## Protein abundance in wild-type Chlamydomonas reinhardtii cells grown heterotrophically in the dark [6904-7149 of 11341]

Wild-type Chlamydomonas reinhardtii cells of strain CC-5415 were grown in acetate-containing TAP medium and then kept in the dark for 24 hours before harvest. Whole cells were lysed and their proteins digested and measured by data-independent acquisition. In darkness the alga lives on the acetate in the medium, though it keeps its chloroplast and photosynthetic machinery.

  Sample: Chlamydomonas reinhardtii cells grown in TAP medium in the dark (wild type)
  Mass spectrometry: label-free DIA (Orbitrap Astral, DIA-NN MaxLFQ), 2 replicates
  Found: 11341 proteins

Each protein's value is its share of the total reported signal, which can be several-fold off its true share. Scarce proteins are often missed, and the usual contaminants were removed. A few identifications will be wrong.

DOC domain-containing protein (CHLRE_13g571850v5): 3.8 ppm; Uncharacterized protein (CHLRE_06g257550v5): 3.8 ppm; Uncharacterized protein (CHLRE_01g009900v5): 3.8 ppm; arginyltransferase (CHLRE_13g580600v5): 3.7 ppm; Uncharacterized protein (CHLRE_17g709800v5): 3.7 ppm; Protein DETOXIFICATION (CHLRE_03g205850v5): 3.7 ppm; Guanine deaminase (CHLRE_03g145267v5): 3.7 ppm; J domain-containing protein (CHLRE_16g690400v5): 3.7 ppm; Uncharacterized protein (CHLRE_13g572650v5): 3.7 ppm; Uncharacterized protein (CHLRE_12g518150v5): 3.7 ppm; Uncharacterized protein (CHLRE_17g728050v5): 3.7 ppm; RecQ-mediated genome instability protein 1 (CHLRE_16g653000v5): 3.7 ppm; ubiquitinyl hydrolase 1 (CHLRE_01g030450v5): 3.7 ppm; Uncharacterized protein (CHLRE_02g097950v5): 3.7 ppm; Sensitive to high expression protein 9, mitochondrial (CHLRE_08g366200v5): 3.7 ppm; Protein SirB1 N-terminal domain-containing protein (CHLRE_11g483200v5): 3.7 ppm; RAP domain-containing protein (CHLRE_09g389541v5): 3.7 ppm; protein-ribulosamine 3-kinase (CHLRE_12g542202v5): 3.7 ppm.
Cre06.g800615_4532.1.p: 3.7 ppm; GATA-type domain-containing protein (CHLRE_08g358532v5): 3.7 ppm; Cre08.g800924_4532.1.p: 3.7 ppm; Uncharacterized protein (CHLRE_06g268700v5): 3.7 ppm; non-specific serine/threonine protein kinase (CHLRE_03g194100v5): 3.7 ppm; Mechanosensitive ion channel MscS domain-containing protein (CHLRE_01g035750v5): 3.7 ppm; Uncharacterized protein (CHLRE_06g303500v5): 3.7 ppm; HECT-type E3 ubiquitin transferase (CHLRE_01g022100v5): 3.7 ppm; Flagellar associated protein (CHLRE_03g178100v5): 3.7 ppm; ABC transporter, multidrug resistance associated protein (CHLRE_07g325761v5): 3.7 ppm; Uncharacterized protein (CHLRE_03g203000v5): 3.7 ppm; Pherophorin domain-containing protein (CHLRE_09g395251v5): 3.7 ppm; U6 small nuclear RNA (adenine-(43)-N(6))-methyltransferase (CHLRE_01g044150v5): 3.7 ppm; Uncharacterized protein (CHLRE_12g534200v5): 3.7 ppm; Nucleolar 27S pre-rRNA processing Urb2/Npa2 C-terminal domain-containing protein (CHLRE_13g578950v5): 3.7 ppm; Uncharacterized protein (CHLRE_17g722950v5): 3.7 ppm; ubiquitinyl hydrolase 1 (CHLRE_06g265150v5): 3.7 ppm; Uncharacterized protein (CHLRE_06g309200v5): 3.7 ppm.
Protein kinase domain-containing protein (CHLRE_03g153150v5): 3.7 ppm; Uncharacterized protein (CHLRE_09g395150v5): 3.7 ppm; protein-tyrosine-phosphatase (CHLRE_07g314351v5): 3.7 ppm; Uncharacterized protein (CHLRE_04g228500v5): 3.7 ppm; AB hydrolase-1 domain-containing protein (CHLRE_03g194650v5): 3.7 ppm; Bidirectional sugar transporter SWEET (CHLRE_10g421650v5): 3.7 ppm; Uncharacterized protein (CHLRE_08g372350v5): 3.6 ppm; Cre07.g800819_4532.1.p: 3.6 ppm; Cre06.g309000_4532.1.p: 3.6 ppm; Protein kinase domain-containing protein (CHLRE_06g296200v5): 3.6 ppm; Molybdopterin synthase catalytic subunit (CHLRE_07g322250v5): 3.6 ppm; Amidohydrolase 3 domain-containing protein (CHLRE_07g313350v5): 3.6 ppm; Uncharacterized protein (CHLRE_05g239600v5): 3.6 ppm; Amine oxidase domain-containing protein (CHLRE_09g407200v5): 3.6 ppm; Lon N-terminal domain-containing protein (CHLRE_09g397300v5): 3.6 ppm; Carbohydrate kinase PfkB domain-containing protein (CHLRE_01g039850v5): 3.6 ppm; Oxidation resistance protein 1 (CHLRE_16g668400v5): 3.6 ppm; GRIP domain-containing protein (CHLRE_12g495800v5): 3.6 ppm.
Uncharacterized protein (CHLRE_13g583700v5): 3.6 ppm; PLAT domain-containing protein (CHLRE_10g436000v5): 3.6 ppm; Uncharacterized protein (CHLRE_04g228550v5): 3.6 ppm; Uncharacterized protein (CHLRE_03g178750v5): 3.6 ppm; Calpain catalytic domain-containing protein (CHLRE_05g241202v5): 3.6 ppm; Uncharacterized protein (CHLRE_12g541100v5): 3.6 ppm; PPM-type phosphatase domain-containing protein (CHLRE_07g334750v5): 3.6 ppm; Phosphodiesterase (CHLRE_06g289400v5): 3.6 ppm; type I protein arginine methyltransferase (CHLRE_09g393050v5): 3.6 ppm; RING-type domain-containing protein (CHLRE_10g454400v5): 3.6 ppm; FAS1 domain-containing protein (CHLRE_02g095130v5): 3.6 ppm; EGF-like domain-containing protein (CHLRE_02g116600v5): 3.6 ppm; Sugar phosphate transporter domain-containing protein (CHLRE_06g305900v5): 3.6 ppm; Uncharacterized protein (CHLRE_02g107100v5): 3.6 ppm; Ferredoxin--nitrite reductase, chloroplastic (CHLRE_09g410750v5): 3.6 ppm; Uncharacterized protein (CHLRE_02g097227v5): 3.6 ppm; Dihydrolipoamide acetyltransferase component of pyruvate dehydrogenase complex (CHLRE_04g228350v5): 3.6 ppm; Uncharacterized protein (CHLRE_08g358561v5): 3.6 ppm.
nicotinamidase (CHLRE_02g081350v5): 3.6 ppm; Sulfatase N-terminal domain-containing protein (CHLRE_04g226550v5): 3.6 ppm; Uncharacterized protein (CHLRE_09g386900v5): 3.6 ppm; MBD domain-containing protein (CHLRE_03g206817v5): 3.6 ppm; Tbc2 translation factor, chloroplastic (CHLRE_16g680850v5): 3.6 ppm; RRM domain-containing protein (CHLRE_09g398030v5): 3.6 ppm; RNA polymerase III subunit RPC82-related helix-turn-helix domain-containing protein (CHLRE_11g476376v5): 3.6 ppm; Nucleotide-diphospho-sugar transferase domain-containing protein (CHLRE_09g413800v5): 3.6 ppm; Uncharacterized protein (CHLRE_13g576000v5): 3.6 ppm; Uncharacterized protein (CHLRE_08g375350v5): 3.6 ppm; Uncharacterized protein (CHLRE_07g321250v5): 3.6 ppm; SET domain-containing protein (CHLRE_02g142900v5): 3.6 ppm; Uncharacterized protein (CHLRE_12g536150v5): 3.6 ppm; Major facilitator superfamily (MFS) profile domain-containing protein (CHLRE_12g515750v5): 3.6 ppm; SRCR domain-containing protein (CHLRE_04g230536v5): 3.6 ppm; Serine/threonine-protein phosphatase (CHLRE_12g500350v5): 3.6 ppm; THH1/TOM1/TOM3 domain-containing protein (CHLRE_12g487250v5): 3.6 ppm; XPG-I domain-containing protein (CHLRE_16g670550v5): 3.6 ppm.
BZIP domain-containing protein (CHLRE_07g318050v5): 3.6 ppm; Exonuclease domain-containing protein (CHLRE_14g610663v5): 3.6 ppm; Uncharacterized protein (CHLRE_14g621250v5): 3.6 ppm; non-specific serine/threonine protein kinase (CHLRE_08g371052v5): 3.6 ppm; Peptidase M14 domain-containing protein (CHLRE_06g309450v5): 3.6 ppm; PDEase domain-containing protein (CHLRE_12g499300v5): 3.6 ppm; EF-hand domain-containing protein (CHLRE_03g184250v5): 3.6 ppm; Uncharacterized protein (CHLRE_14g631250v5): 3.6 ppm; Uncharacterized protein (CHLRE_10g464750v5): 3.6 ppm; Tubulin/FtsZ GTPase domain-containing protein (CHLRE_02g105550v5): 3.6 ppm; Guanylate cyclase domain-containing protein (CHLRE_07g321000v5): 3.6 ppm; protein-serine/threonine phosphatase (CHLRE_06g249650v5): 3.6 ppm; Mitochondrial inner membrane protease subunit 2 (CHLRE_01g027100v5): 3.6 ppm; Uncharacterized protein (CHLRE_07g357550v5): 3.5 ppm; Uncharacterized protein (CHLRE_07g329550v5): 3.5 ppm; Uncharacterized protein (CHLRE_07g325756v5): 3.5 ppm; Uncharacterized protein (CHLRE_16g672700v5): 3.5 ppm; Sulfatase N-terminal domain-containing protein (CHLRE_10g432600v5): 3.5 ppm.
BACK domain-containing protein (CHLRE_16g691950v5): 3.5 ppm; Nudix hydrolase domain-containing protein (CHLRE_05g247850v5): 3.5 ppm; Ribonuclease H2 subunit B wHTH domain-containing protein (CHLRE_07g320800v5): 3.5 ppm; Uncharacterized protein (CHLRE_17g703600v5): 3.5 ppm; Response regulatory domain-containing protein (CHLRE_05g243000v5): 3.5 ppm; C2 NT-type domain-containing protein (CHLRE_05g234350v5): 3.5 ppm; RING-type domain-containing protein (CHLRE_17g716850v5): 3.5 ppm; Uncharacterized protein (CHLRE_03g170500v5): 3.5 ppm; Endonuclease/exonuclease/phosphatase domain-containing protein (CHLRE_12g504000v5): 3.5 ppm; SBP-type domain-containing protein (CHLRE_07g325738v5): 3.5 ppm; CMP/dCMP-type deaminase domain-containing protein (CHLRE_10g439200v5): 3.5 ppm; Uncharacterized protein (CHLRE_10g419500v5): 3.5 ppm; AB hydrolase-1 domain-containing protein (CHLRE_10g429650v5): 3.5 ppm; Protein RFT1 homolog (CHLRE_11g467726v5): 3.5 ppm; Uncharacterized protein (CHLRE_09g386600v5): 3.5 ppm; Uncharacterized protein (CHLRE_04g227700v5): 3.5 ppm; Serine aminopeptidase S33 domain-containing protein (CHLRE_12g535550v5): 3.5 ppm; Uncharacterized protein (CHLRE_01g054950v5): 3.5 ppm.
Vacuolar ATPase assembly protein VMA22 (CHLRE_08g363800v5): 3.5 ppm; J domain-containing protein (CHLRE_16g671329v5): 3.5 ppm; FAD-binding domain-containing protein (CHLRE_16g652050v5): 3.5 ppm; SET domain-containing protein (CHLRE_01g016450v5): 3.5 ppm; Uncharacterized protein (CHLRE_13g573000v5): 3.5 ppm; Phosphodiesterase (CHLRE_16g664200v5): 3.5 ppm; 3'-5' exonuclease domain-containing protein (CHLRE_01g020182v5): 3.5 ppm; Uncharacterized protein (CHLRE_01g028000v5): 3.5 ppm; Uncharacterized protein (CHLRE_14g610850v5): 3.5 ppm; Uncharacterized protein (CHLRE_10g449950v5): 3.5 ppm; Uncharacterized protein (CHLRE_03g148150v5): 3.5 ppm; DNL-type domain-containing protein (CHLRE_07g334851v5): 3.5 ppm; Uncharacterized protein (CHLRE_01g054900v5): 3.5 ppm; Cytochrome P450 (CHLRE_07g357157v5): 3.5 ppm; Uncharacterized protein (CHLRE_08g373583v5): 3.5 ppm; Uncharacterized protein (CHLRE_02g095128v5): 3.5 ppm; SRCR domain-containing protein (CHLRE_10g458850v5): 3.5 ppm; N-acetyltransferase domain-containing protein (CHLRE_07g345750v5): 3.5 ppm.
Uncharacterized protein (CHLRE_01g016500v5): 3.5 ppm; Kinesin motor domain-containing protein (CHLRE_16g672497v5): 3.5 ppm; Uncharacterized protein (CHLRE_03g203050v5): 3.5 ppm; Uncharacterized protein (CHLRE_02g080400v5): 3.5 ppm; Aminotransferase class V domain-containing protein (CHLRE_08g358800v5): 3.5 ppm; Cytochrome P450 (CHLRE_02g144250v5): 3.5 ppm; Guanylate cyclase domain-containing protein (CHLRE_03g149600v5): 3.5 ppm; Variable flagella 3 (VFL3): 3.5 ppm; ABC1 atypical kinase-like domain-containing protein (CHLRE_10g429800v5): 3.5 ppm; RAP domain-containing protein (CHLRE_08g358530v5): 3.5 ppm; Protein kinase domain-containing protein (CHLRE_17g705350v5): 3.5 ppm; JmjC domain-containing protein (CHLRE_16g654550v5): 3.5 ppm; Chlorophyllase (CHLRE_03g148750v5): 3.4 ppm; EF-hand domain-containing protein (CHLRE_14g615750v5): 3.4 ppm; Uncharacterized protein (CHLRE_12g527000v5): 3.4 ppm; Centrosomal protein POC5 (CHLRE_03g163000v5): 3.4 ppm; EngC GTPase domain-containing protein (CHLRE_10g436600v5): 3.4 ppm; AP2/ERF domain-containing protein (CHLRE_16g674890v5): 3.4 ppm.
Mitochondrial carrier protein (CHLRE_16g650200v5): 3.4 ppm; Cilia- and flagella-associated protein 74 (CFAP74): 3.4 ppm; Uncharacterized protein (CHLRE_09g399701v5): 3.4 ppm; Uncharacterized protein (CHLRE_16g674534v5): 3.4 ppm; Protein kinase domain-containing protein (CHLRE_15g640750v5): 3.4 ppm; Uncharacterized protein (CHLRE_02g113950v5): 3.4 ppm; Uncharacterized protein (CHLRE_16g686552v5): 3.4 ppm; Uncharacterized protein (CHLRE_08g362350v5): 3.4 ppm; NAD-dependent epimerase/dehydratase domain-containing protein (CHLRE_03g150500v5): 3.4 ppm; Cre17.g697850_4532.1.p: 3.4 ppm; Uncharacterized protein (CHLRE_15g636100v5): 3.4 ppm; C2H2-type domain-containing protein (CHLRE_13g567250v5): 3.4 ppm; Uncharacterized protein (CHLRE_02g084850v5): 3.4 ppm; Uncharacterized protein (CHLRE_10g453750v5): 3.4 ppm; Uncharacterized protein (CHLRE_03g170900v5): 3.4 ppm; Cyclic nucleotide-binding domain-containing protein (CHLRE_01g050650v5): 3.4 ppm; Glycosyltransferase 61 catalytic domain-containing protein (CHLRE_08g358568v5): 3.4 ppm; Trehalase (CHLRE_03g195600v5): 3.4 ppm.
DNA mismatch repair proteins mutS family domain-containing protein (CHLRE_01g014800v5): 3.4 ppm; tRNA-uridine aminocarboxypropyltransferase 1 (CHLRE_06g278192v5): 3.4 ppm; Cytidyltransferase-like domain-containing protein (CHLRE_13g590550v5): 3.4 ppm; Trafficking protein particle complex subunit 11 domain-containing protein (CHLRE_01g003500v5): 3.4 ppm; Transcription initiation factor IIE subunit alpha N-terminal domain-containing protein (CHLRE_11g481550v5): 3.4 ppm; SGNH hydrolase-type esterase domain-containing protein (CHLRE_05g232450v5): 3.4 ppm; CHK kinase-like domain-containing protein (CHLRE_04g219300v5): 3.4 ppm; Uncharacterized protein (CHLRE_14g628800v5): 3.4 ppm; Uncharacterized protein (CHLRE_07g314300v5): 3.4 ppm; Uncharacterized protein (CHLRE_17g711950v5): 3.4 ppm; Nephrocystin 3-like N-terminal domain-containing protein (CHLRE_01g039500v5): 3.4 ppm; Uncharacterized protein (CHLRE_14g617250v5): 3.4 ppm; AAA+ ATPase domain-containing protein (CHLRE_12g496150v5): 3.4 ppm; BTB domain-containing protein (CHLRE_02g096700v5): 3.4 ppm; Uncharacterized protein (CHLRE_13g579100v5): 3.4 ppm; Uncharacterized protein (CHLRE_13g576500v5): 3.4 ppm; Uncharacterized protein (CHLRE_06g278950v5): 3.4 ppm; Protein kinase domain-containing protein (CHLRE_06g278230v5): 3.4 ppm.
Prolyl endopeptidase (CHLRE_12g542100v5): 3.4 ppm; Glycosyl transferase CAP10 domain-containing protein (CHLRE_03g203550v5): 3.4 ppm; Histone deacetylase domain-containing protein (CHLRE_08g358555v5): 3.4 ppm; Peroxisomal membrane protein PEX16 (CHLRE_11g467758v5): 3.4 ppm; Uncharacterized protein (CHLRE_12g518851v5): 3.4 ppm; Methyltransferase type 11 domain-containing protein (CHLRE_12g550200v5): 3.4 ppm; Tafazzin family protein (CHLRE_11g467850v5): 3.4 ppm; C2 domain-containing protein (CHLRE_03g202449v5): 3.4 ppm; Uncharacterized protein (CHLRE_12g555950v5): 3.4 ppm; Uncharacterized protein (CHLRE_02g145500v5): 3.4 ppm; Cre06.g800744_4532.1.p: 3.4 ppm; Fe2OG dioxygenase domain-containing protein (CHLRE_07g323950v5): 3.4 ppm; Uncharacterized protein (CHLRE_08g374450v5): 3.4 ppm; GRIP domain-containing protein (CHLRE_12g499100v5): 3.4 ppm; Uncharacterized protein (CHLRE_01g027600v5): 3.4 ppm; Lipoyl-binding domain-containing protein (CHLRE_06g278227v5): 3.4 ppm; EF-hand domain-containing protein (CHLRE_06g271900v5): 3.4 ppm; Uncharacterized protein (CHLRE_06g294500v5): 3.4 ppm.
ABC transporter domain-containing protein (CHLRE_17g743547v5): 3.4 ppm; Uncharacterized protein (CHLRE_07g341650v5): 3.4 ppm; Cre08.g363695_4532.1.p: 3.4 ppm; C3H1-type domain-containing protein (CHLRE_06g293750v5): 3.4 ppm; Protein root UVB sensitive/RUS domain-containing protein (CHLRE_09g396050v5): 3.4 ppm; Transmembrane protein (CHLRE_02g120050v5): 3.4 ppm; Uncharacterized protein (CHLRE_10g437500v5): 3.4 ppm; Dynamin N-terminal domain-containing protein (CHLRE_13g569000v5): 3.4 ppm; MYND-type domain-containing protein (CHLRE_09g388949v5): 3.4 ppm; Uncharacterized protein (CHLRE_03g144584v5): 3.4 ppm; Cre11.g801321_4532.1.p: 3.4 ppm; Uncharacterized protein (CHLRE_01g045450v5): 3.4 ppm; Cardiolipin synthase (CMP-forming) (CHLRE_13g604700v5): 3.3 ppm; Protein kinase domain-containing protein (CHLRE_01g036000v5): 3.3 ppm; Glycosyl transferase CAP10 domain-containing protein (CHLRE_08g373359v5): 3.3 ppm; PIH1 N-terminal domain-containing protein (CHLRE_10g467050v5): 3.3 ppm; Protein kinase domain-containing protein (CHLRE_12g530000v5): 3.3 ppm; Phosphatidic acid phosphatase type 2/haloperoxidase domain-containing protein (CHLRE_06g272400v5): 3.3 ppm.
Uncharacterized protein (CHLRE_07g355300v5): 3.3 ppm; Uncharacterized protein (CHLRE_12g547651v5): 3.3 ppm; Cytidyltransferase-like domain-containing protein (CHLRE_06g278116v5): 3.3 ppm; CCHC-type domain-containing protein (CHLRE_01g013800v5): 3.3 ppm; Uncharacterized protein (CHLRE_12g503250v5): 3.3 ppm; Uncharacterized protein (CHLRE_16g681500v5): 3.3 ppm; Uncharacterized protein (CHLRE_12g491450v5): 3.3 ppm; Mitochondrial inner membrane translocase (CHLRE_01g050400v5): 3.3 ppm; FAD-binding PCMH-type domain-containing protein (CHLRE_08g370550v5): 3.3 ppm; Uncharacterized protein (CHLRE_10g438750v5): 3.3 ppm; Uncharacterized protein (CHLRE_17g739700v5): 3.3 ppm; Uncharacterized protein (CHLRE_13g565150v5): 3.3 ppm.